## SLC25A5 (ADP/ATP translocase), Sus scrofa

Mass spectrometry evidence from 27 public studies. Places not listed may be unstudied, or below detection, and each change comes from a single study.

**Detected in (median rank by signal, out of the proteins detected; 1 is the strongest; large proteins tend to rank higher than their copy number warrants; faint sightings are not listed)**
caudate nucleus: #17 of 5100 (1 study)
longissimus dorsi muscle: #18 of 5100 (1 study)
pancreatic ductal organoids: #33 of 8300 (1 study)
proximal colon: #35 of 3500 (1 study)
cerebral cortex: #52 of 4600 (1 study)
distal colon: #47 of 3200 (1 study)
cecum: #58 of 3500 (1 study)
duodenum: #97 of 3500 (1 study)
stomach fundus: #110 of 2400 (1 study)
stomach pylorus: #130 of 3000 (1 study)
jejunum: #150 of 3500 (1 study)
pancreas: #340 of 6500 (2 studies, 58 to 630)
airway leukocytes: #210 of 2400 (1 study)
lung upper lobe: #230 of 2900 (1 study)
ileum: #260 of 3300 (1 study)
lung lower lobe: #260 of 3200 (1 study)
anterior pituitary cells: #450 of 6400 (1 study)
granulosa cells: #510 of 4300 (1 study)
liver: #650 of 3700 (2 studies, 570 to 720)
kidney: #630 of 3300 (1 study)
jejunum: #440 of 1300 (1 study)
glomerulus: #450 of 1400 (1 study)
IPEC-J2 cells (Sus scrofa with Salmonella enterica): #600 of 2100 (1 study)
sperm: #580 of 1800 (1 study)
jejunum (Sus scrofa domesticus with Porcine epidemic diarrhea virus): #500 of 1300 (1 study)
IPEC-J2 cells: #710 of 2000 (1 study)
left atrium: #1200 of 5200 (1 study)
right ventricle: #1200 of 5000 (1 study)
vocal fold: #680 of 1600 (1 study)
skeletal muscle: #960 of 3000 (1 study)
lung: #1200 of 4200 (2 studies, 310 to 2000)
breast: #850 of 2200 (1 study)
sperm: #790 of 1700 (1 study)
right atrium: #1400 of 5200 (1 study)
left ventricle: #1500 of 5000 (1 study)
heart left ventricle: #1500 of 3500 (1 study)
peripheral blood mononuclear cells: #1500 of 2800 (1 study)
lung: #1900 of 4600 (1 study)

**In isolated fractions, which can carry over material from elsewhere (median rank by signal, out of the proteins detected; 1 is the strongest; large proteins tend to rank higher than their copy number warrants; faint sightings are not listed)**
gastric parietal cells, stimulation-associated vesicles: #270 of 2400 (1 study)
gastric parietal cells, tubulovesicles: #310 of 2400 (1 study)